== Drosophila melanogaster GstD10 (Glutathione S transferase D10, isoform A) ==

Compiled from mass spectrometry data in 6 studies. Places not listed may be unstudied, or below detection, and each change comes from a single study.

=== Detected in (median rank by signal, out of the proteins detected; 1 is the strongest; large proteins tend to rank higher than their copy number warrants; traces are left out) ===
* midgut | no. 770 of 2400 (1 study)
* testis | no. 1800 of 5700 (1 study)
* prepupa | no. 2600 of 6900 (1 study)

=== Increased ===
* dissected guts of adult female Drosophila melanogaster | P. entomophila infection (16 h) vs uninfected | 1.7x (n=5)
* indirect flight muscles of adult Drosophila melanogaster | salm knockdown vs wild type | 2.5x (n=2)
* whole third instar Drosophila melanogaster larvae | heterozygous dilp1 mutation vs mtDNA mutator alone | 2.3x (n=4)
* whole third instar Drosophila melanogaster larvae | heterozygous tim14 mutation vs mtDNA mutator alone | 2.3x (n=4)

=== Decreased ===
* fat body of third instar Drosophila melanogaster larvae | POLγ exonuclease-deficient mtDNA mutator vs tamas wild-type control | 2.6x (n=4)